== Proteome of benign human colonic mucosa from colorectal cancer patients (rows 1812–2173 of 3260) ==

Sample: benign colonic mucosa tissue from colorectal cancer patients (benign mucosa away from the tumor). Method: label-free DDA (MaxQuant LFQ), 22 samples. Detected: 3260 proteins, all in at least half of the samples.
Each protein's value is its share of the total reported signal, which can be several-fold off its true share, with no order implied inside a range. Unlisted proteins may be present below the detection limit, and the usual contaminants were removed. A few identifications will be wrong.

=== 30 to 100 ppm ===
AARS2 (Alanine--tRNA ligase, mitochondrial); ABI3BP (Target of Nesh-SH3); ABR (Active breakpoint cluster region-related protein); ACAD10 (Acyl-CoA dehydrogenase family member 10); ACOT11 (Acyl-coenzyme A thioesterase 11); ACSL3 (Fatty acid CoA ligase Acsl3); ACSL4 (Long-chain-fatty-acid--CoA ligase 4); ACSM3 (Acyl-coenzyme A synthetase ACSM3, mitochondrial); ACTB (Actin beta); ADSS2 (Adenylosuccinate synthetase isozyme 2); AFDN (Afadin); AGRN (Agrin); AIF1 (Allograft inflammatory factor 1); ALDH1L1 (Cytosolic 10-formyltetrahydrofolate dehydrogenase); ANP32E (Acidic leucine-rich nuclear phosphoprotein 32 family member E); ANXA13 (Annexin A13); AP3D1 (AP-3 complex subunit delta-1); AP3M1 (AP-3 complex subunit mu-1); APCS (Serum amyloid P-component); APOOL (MICOS complex subunit MIC27).
ARHGEF1 (Rho guanine nucleotide exchange factor 1); ARHGEF16 (Rho guanine nucleotide exchange factor 16); ARHGEF7 (Rho guanine nucleotide exchange factor 7); ARL3 (ADP-ribosylation factor-like protein 3); ARMT1 (Damage-control phosphatase ARMT1); ARSA (Arylsulfatase A); ASMTL (Probable bifunctional dTTP/UTP pyrophosphatase/methyltransferase protein); ATAD3A (ATPase family AAA domain-containing protein 3A); ATG3 (Ubiquitin-like-conjugating enzyme ATG3); ATOX1 (Copper transport protein ATOX1); ATP13A1 (Endoplasmic reticulum transmembrane helix translocase); ATP6V0D1 (V-type proton ATPase subunit d 1); ATP6V1G1 (V-type proton ATPase subunit G 1); ATP6V1H (V-type proton ATPase subunit H); B4E106 (Monocarboxylate transporter 1); BASP1 (Brain acid soluble protein 1); BAX (Apoptosis regulator BAX); BCL2L15 (Bcl-2-like protein 15); BDH2 (Dehydrogenase/reductase SDR family member 6); BID (BH3-interacting domain death agonist).
BLMH (Bleomycin hydrolase); BOLA2 (BolA-like protein 2); BPGM (Bisphosphoglycerate mutase); C1QC (Complement C1q subcomponent subunit C); CANT1 (Soluble calcium-activated nucleotidase 1); CAPRIN1 (Caprin-1); CARM1 (Histone-arginine methyltransferase CARM1); CASP6 (Caspase-6); CBX1 (Chromobox protein homolog 1); CBX5 (Chromobox protein homolog 5); CC2D1A (Coiled-coil and C2 domain-containing protein 1A); CD163 (Scavenger receptor cysteine-rich type 1 protein M130); CD46 (Membrane cofactor protein); CD74 (HLA class II histocompatibility antigen gamma chain); CD81 (CD81 antigen); CDA (Cytidine deaminase); CDC5L (Cell division cycle 5-like protein); CDK5RAP3 (CDK5 regulatory subunit-associated protein 3); CELF1 (CUGBP Elav-like family member 1); CES3 (Carboxylesterase 3).
CFD (Complement factor D); CFL2 (Cofilin-2); CHERP (Calcium homeostasis endoplasmic reticulum protein); CIAPIN1 (Anamorsin); CKAP5 (Cytoskeleton-associated protein 5); CLDN3 (Claudin-3); CLIC2 (Chloride intracellular channel protein 2); CLMN (Calmin); CLPP (ATP-dependent Clp protease proteolytic subunit, mitochondrial); CNBP (CCHC-type zinc finger nucleic acid binding protein); COL12A1 (Collagen alpha-1(XII) chain); COPG2 (Coatomer subunit gamma-2); COPS3 (COP9 signalosome complex subunit 3); COPS6 (COP9 signalosome complex subunit 6); COPS8 (COP9 signalosome complex subunit 8); COQ9 (Ubiquinone biosynthesis protein COQ9, mitochondrial); CPSF7 (Cleavage and polyadenylation specificity factor subunit 7); CSDE1 (Cold shock domain-containing protein E1); CSK (Tyrosine-protein kinase CSK); CSNK1A1 (Casein kinase I isoform alpha).
CUL3 (Cullin-3); CYB5B (Cytochrome b5 type B); CZIB (CXXC motif containing zinc binding protein); DAD1 (Dolichyl-diphosphooligosaccharide--protein glycosyltransferase subunit DAD1); DARS2 (Aspartate--tRNA ligase, mitochondrial); DBN1 (Drebrin); DBT (Lipoamide acyltransferase component of branched-chain alpha-keto acid dehydrogenase complex, mitochondrial); DDRGK1 (DDRGK domain-containing protein 1); DEK (Protein DEK); DHRS1 (Dehydrogenase/reductase SDR family member 1); DHRS4 (Dehydrogenase/reductase SDR family member 4); DHRS9 (Dehydrogenase/reductase SDR family member 9); DNAJA3 (DnaJ homolog subfamily A member 3, mitochondrial); DNAJB1 (DnaJ homolog subfamily B member 1); DNAJC11 (DnaJ homolog subfamily C member 11); DNAJC3 (DnaJ homolog subfamily C member 3); DOP1B (Protein DOP1B); DRG1 (Developmentally-regulated GTP-binding protein 1); DST (Dystonin); DTYMK (Thymidylate kinase).
DYNLRB1 (Dynein light chain roadblock-type 1); EDC4 (Enhancer of mRNA-decapping protein 4); EFEMP1 (EGF-containing fibulin-like extracellular matrix protein 1); EIF2A (Eukaryotic translation initiation factor 2A); EIF3J (Eukaryotic translation initiation factor 3 subunit J); EMD (Emerin); EPB41L1 (Band 4.1-like protein 1); EPN1 (Epsin-1); ESYT2 (Extended synaptotagmin-2); FAU (Ubiquitin-like FUBI-ribosomal protein eS30 fusion protein); FBLN2 (Fibulin-2); FBLN5 (Fibulin-5); FBN2 (Fibrillin-2); FCSK (L-fucose kinase); FEN1 (Flap endonuclease 1); FKBP5 (Peptidyl-prolyl cis-trans isomerase FKBP5); FLOT2 (Flotillin-2); FMO5 (Flavin-containing monooxygenase 5); FMOD (Fibromodulin); FUBP3 (Far upstream element-binding protein 3).
FUT3/FUT5 (3-galactosyl-N-acetylglucosaminide 4-alpha-L-fucosyltransferase FUT3); GALK1 (Galactokinase); GALK2 (N-acetylgalactosamine kinase); GBP2 (Guanylate-binding protein 2); GCDH (Glutaryl-CoA dehydrogenase, mitochondrial); GGT5 (Glutathione hydrolase 5 proenzyme); GIGYF2 (GRB10-interacting GYF protein 2); GIPC1 (PDZ domain-containing protein GIPC1); GLRX5 (Glutaredoxin-related protein 5, mitochondrial); GMPR2 (GMP reductase 2); GNAQ (Guanine nucleotide-binding protein G(q) subunit alpha); GNS (N-acetylglucosamine-6-sulfatase); GOLPH3 (Golgi phosphoprotein 3); GPHN (Gephyrin); GPX4 (Phospholipid hydroperoxide glutathione peroxidase GPX4); GSTZ1 (Maleylacetoacetate isomerase); GYG1 (Glycogenin-1); H6PD (GDH/6PGL endoplasmic bifunctional protein); HCCS (Holocytochrome c-type synthase); HDAC6 (Protein deacetylase HDAC6).
HM13 (Signal peptide peptidase); HMOX2 (Heme oxygenase 2); HPCAL1 (Hippocalcin-like protein 1); HPGD (15-hydroxyprostaglandin dehydrogenase [NAD(+)]); HSBP1 (Heat shock factor-binding protein 1); HTRA2 (Serine protease HTRA2, mitochondrial); IFI16; IGF2R (Cation-independent mannose-6-phosphate receptor); IGH@ (IGH@ protein); IGHG1 (Immunoglobulin heavy constant gamma 1); IGKV2-24/IGKV2D-24 (Immunoglobulin kappa variable 2-24); IGLV3-25 (Immunoglobulin lambda variable 3-25); IRF2BP2 (Interferon regulatory factor 2-binding protein 2); IRF6 (Interferon regulatory factor 6); IRGQ (Immunity-related GTPase family Q protein); ITPR3 (Inositol 1,4,5-trisphosphate-gated calcium channel ITPR3); KNS2 (Kinesin light chain 1); LAMP1 (Lysosome-associated membrane glycoprotein 1); LAMTOR1 (Ragulator complex protein LAMTOR1); LAMTOR3 (Ragulator complex protein LAMTOR3).
LARS2 (Leucine--tRNA ligase, mitochondrial); LBR; LIPA (Lysosomal acid lipase/cholesteryl ester hydrolase); LMOD1 (Leiomodin-1); LSM8 (U6 snRNA-associated Sm-like protein LSm8); LUC7L3 (Luc7-like protein 3); LZIC (Protein LZIC); M6PR (Cation-dependent mannose-6-phosphate receptor); MACROD1 (ADP-ribose glycohydrolase MACROD1); MACROH2A2 (Core histone macro-H2A.2); MAGOH (Protein mago nashi homolog); MAN2B1 (Lysosomal alpha-mannosidase); MAP2K1 (Dual specificity mitogen-activated protein kinase kinase 1); MAPRE2 (Microtubule-associated protein RP/EB family member 2); MBNL1 (Muscleblind-like protein 1); MBOAT7 (Membrane-bound acylglycerophosphatidylinositol O-acyltransferase MBOAT7); MCM7 (DNA replication licensing factor MCM7); ME1 (NADP-dependent malic enzyme); MEP1A (Meprin A subunit alpha); MFAP2 (Microfibrillar-associated protein 2).
MGST1 (Microsomal glutathione S-transferase 1); MICAL1 ([F-actin]-monooxygenase MICAL1); MPC1 (Mitochondrial pyruvate carrier 1); MRPL15 (Large ribosomal subunit protein uL15m); MRPL3 (Large ribosomal subunit protein uL3m); MRPL39 (Large ribosomal subunit protein mL39); MRPL4 (Large ribosomal subunit protein uL4m); MRPL44 (Large ribosomal subunit protein mL44); MRPL50 (Large ribosomal subunit protein mL50); MRPS30 (Large ribosomal subunit protein mL65); MTARC2 (Mitochondrial amidoxime reducing component 2); MTDH (Protein LYRIC); MTREX (Exosome RNA helicase MTR4); MTX1 (Metaxin-1); MYCBP (c-Myc-binding protein); MYO7B (Unconventional myosin-VIIb); NAA15 (N-alpha-acetyltransferase 15, NatA auxiliary subunit); NAXD (ATP-dependent (S)-NAD(P)H-hydrate dehydratase); NCBP1 (Nuclear cap-binding protein subunit 1); NCEH1 (Neutral cholesterol ester hydrolase 1).
NCSTN (Nicastrin); ND1 (NADH-ubiquinone oxidoreductase chain 1); NDUFA3 (NADH dehydrogenase [ubiquinone] 1 alpha subcomplex subunit 3); NDUFA6 (NADH dehydrogenase [ubiquinone] 1 alpha subcomplex subunit 6); NDUFB3 (NADH dehydrogenase [ubiquinone] 1 beta subcomplex subunit 3); NDUFB7 (NADH dehydrogenase [ubiquinone] 1 beta subcomplex subunit 7); NECAP2 (Adaptin ear-binding coat-associated protein 2); NFKB1 (Nuclear factor NF-kappa-B p105 subunit); NHLRC2 (NHL repeat-containing protein 2); NIF3L1 (NIF3-like protein 1); NIPSNAP3A (Protein NipSnap homolog 3A); NME1 (Nucleoside diphosphate kinase A); NME3 (Nucleoside diphosphate kinase 3); NMT1 (Glycylpeptide N-tetradecanoyltransferase 1); NOLC1 (Nucleolar and coiled-body phosphoprotein 1); NQO2 (Ribosyldihydronicotinamide dehydrogenase [quinone]); NT5C2 (Cytosolic purine 5'-nucleotidase); NT5C3A (Cytosolic 5'-nucleotidase 3A); NT5DC1 (5'-nucleotidase domain-containing protein 1); NTPCR (Cancer-related nucleoside-triphosphatase).
NUBP2 (Cytosolic Fe-S cluster assembly factor NUBP2); NUP155 (Nuclear pore complex protein Nup155); NUP160 (Nuclear pore complex protein Nup160); NUP62 (Nuclear pore glycoprotein p62); OLFML1 (Olfactomedin-like protein 1); PABPC4 (Polyadenylate-binding protein 4); PAK1 (Serine/threonine-protein kinase PAK 1); PCBD1 (Pterin-4-alpha-carbinolamine dehydratase); PCYT1A (Choline-phosphate cytidylyltransferase A); PCYT2 (Ethanolamine-phosphate cytidylyltransferase); PDAP1 (28 kDa heat- and acid-stable phosphoprotein); PDGFRB (Platelet-derived growth factor receptor beta); PDLIM4 (PDZ and LIM domain protein 4); PDS5A (Sister chromatid cohesion protein PDS5 homolog A); PFDN5 (Prefoldin subunit 5); PIP4K2C (Phosphatidylinositol 5-phosphate 4-kinase type-2 gamma); PITHD1 (PITH domain-containing protein 1); PLAA (Phospholipase A-2-activating protein); PLCD1 (1-phosphatidylinositol 4,5-bisphosphate phosphodiesterase delta-1); PLD3 (5'-3' exonuclease PLD3).
PLEKHA6 (Pleckstrin homology domain-containing family A member 6); POFUT1 (GDP-fucose protein O-fucosyltransferase 1); POGLUT3 (Protein O-glucosyltransferase 3); POLR2B (DNA-directed RNA polymerase II subunit RPB2); PON1 (Serum paraoxonase/arylesterase 1); PPM1A (Protein phosphatase 1A); PPM1F (Protein phosphatase 1F); PPM1G (Protein phosphatase 1G); PPP3CA (Protein phosphatase 3 catalytic subunit alpha); PREB (Guanine nucleotide-exchange factor SEC12); PRKRA (Interferon-inducible double-stranded RNA-dependent protein kinase activator A); PRPSAP2 (Phosphoribosyl pyrophosphate synthase-associated protein 2); PRXL2A (Peroxiredoxin-like 2A); PSMD9 (26S proteasome non-ATPase regulatory subunit 9); PTER (N-acetyltaurine hydrolase); PTGFRN (Prostaglandin F2 receptor negative regulator); PTMA (Prothymosin alpha); PTPN11 (Tyrosine-protein phosphatase non-receptor type 11); PTPN23 (Tyrosine-protein phosphatase non-receptor type 23); PYY (Peptide YY).
Q86TT1 (Full-length cDNA clone CS0DD006YL02 of Neuroblastoma of Homo sapiens (human)); QPRT (Nicotinate-nucleotide pyrophosphorylase [carboxylating]); RAB5B (Ras-related protein Rab-5B); RAD50 (DNA repair protein RAD50); RALA (Ras-related protein Ral-A); RANBP3 (Ran-binding protein 3); RANGAP1 (Ran GTPase-activating protein 1); RAP1GDS1 (Rap1 GTPase-GDP dissociation stimulator 1); RBM8A (RNA-binding protein 8A); RECQL (ATP-dependent DNA helicase Q1); REG4 (Regenerating islet-derived protein 4); RHOT2 (Mitochondrial Rho GTPase 2); RMDN3 (Regulator of microtubule dynamics protein 3); RPL24 (Large ribosomal subunit protein eL24); RPL35A (Large ribosomal subunit protein eL33); SAE1 (SUMO-activating enzyme subunit 1); SARS2 (Serine--tRNA ligase, mitochondrial); SCAMP2 (Secretory carrier-associated membrane protein 2); SCRIB (Protein scribble homolog); SDCBP (Syntenin-1).
SDSL (Serine dehydratase-like); SEPTIN10 (Septin-10); SEPTIN8 (Septin-8); SERPIND1 (Heparin cofactor 2); SF3A2 (Splicing factor 3A subunit 2); SF3B4 (Splicing factor 3B subunit 4); SGPL1 (Sphingosine-1-phosphate lyase 1); SGTA (Small glutamine-rich tetratricopeptide repeat-containing protein alpha); SH3KBP1 (SH3 domain-containing kinase-binding protein 1); SHMT1 (Serine hydroxymethyltransferase, cytosolic); SHTN1 (Shootin-1); SKIC8 (Superkiller complex protein 8); SLC25A12 (Electrogenic aspartate/glutamate antiporter SLC25A12, mitochondrial); SLC25A20 (Mitochondrial carnitine/acylcarnitine carrier protein); SLC25A4 (ADP/ATP translocase 1); SLC27A2 (Long-chain fatty acid transport protein 2); SLC39A11 (Zinc transporter ZIP11); SLC3A2 (Amino acid transporter heavy chain SLC3A2); SLK (STE20-like serine/threonine-protein kinase); SMARCA2 (SWI/SNF-related matrix-associated actin-dependent regulator of chromatin subfamily A member 2).
SMARCA5 (SWI/SNF-related matrix-associated actin-dependent regulator of chromatin subfamily A member 5); SNAP23 (Synaptosomal-associated protein 23); SNRPA1 (U2 small nuclear ribonucleoprotein A'); SNX12 (Sorting nexin-12); SON (Protein SON); SPCS1 (Signal peptidase complex subunit 1); SPCS2 (Signal peptidase complex subunit 2); SPINK1 (Serine protease inhibitor Kazal-type 1); SPINT1 (Kunitz-type protease inhibitor 1); SPTB (Spectrin beta chain, erythrocytic); SRC (Proto-oncogene tyrosine-protein kinase Src); SRM (Spermidine synthase); SRPRA (Signal recognition particle receptor subunit alpha); SRRM1 (Serine/arginine repetitive matrix protein 1); SRSF6 (Serine/arginine-rich splicing factor 6); STAB1 (Stabilin-1); STAT6 (Signal transducer and activator of transcription 6); STING1 (Stimulator of interferon genes protein); STMN1 (Stathmin); STRN (Striatin).
STT3B (Dolichyl-diphosphooligosaccharide--protein glycosyltransferase subunit STT3B); STX12 (Syntaxin-12); STX4 (Syntaxin-4); STXBP3 (Syntaxin-binding protein 3); SYK (Tyrosine-protein kinase SYK); SYPL1 (Synaptophysin-like protein 1); TAF15 (TATA-binding protein-associated factor 2N); TAP2 (Antigen peptide transporter 2); TBL2 (Transducin beta-like protein 2); TCEA1 (Transcription elongation factor A protein 1); TFAM (Transcription factor A, mitochondrial); THUMPD1 (THUMP domain-containing protein 1); TIAL1 (Nucleolysin TIAR); TIMM13 (Mitochondrial import inner membrane translocase subunit Tim13); TJP1 (Tight junction protein 1); TMC4 (Voltage-gated chloride channel TMC4); TMED4 (Transmembrane emp24 domain-containing protein 4); TOLLIP (Toll-interacting protein); TP53I3 (Quinone oxidoreductase PIG3); TSG101 (Tumor susceptibility gene 101 protein).
TUBG1/TUBG2 (Tubulin gamma-1 chain); TXNDC12 (Thioredoxin domain-containing protein 12); UBA5 (Ubiquitin-like modifier-activating enzyme 5); UBA7 (Ubiquitin-like modifier-activating enzyme 7); UBE2K (Ubiquitin-conjugating enzyme E2 K); UBE2L3 (Ubiquitin-conjugating enzyme E2 L3); UBE2M (NEDD8-conjugating enzyme Ubc12); UBQLN1 (Ubiquilin-1); UGT2A3 (UDP-glucuronosyltransferase 2A3); UQCR10 (Cytochrome b-c1 complex subunit 9); UROD (Uroporphyrinogen decarboxylase); USP24 (Ubiquitin carboxyl-terminal hydrolase 24); VAMP2 (Vesicle-associated membrane protein 2); VPS25 (Vacuolar protein-sorting-associated protein 25); VPS28 (Vacuolar protein sorting-associated protein 28 homolog); WDFY1 (WD repeat and FYVE domain-containing protein 1); WDR18 (WD repeat-containing protein 18); WFDC2 (WAP four-disulfide core domain protein 2); XPO7 (Exportin-7); XRN2 (5'-3' exoribonuclease 2).
ZNF207 (BUB3-interacting and GLEBS motif-containing protein ZNF207); ZZEF1 (Zinc finger ZZ-type and EF-hand domain-containing protein 1).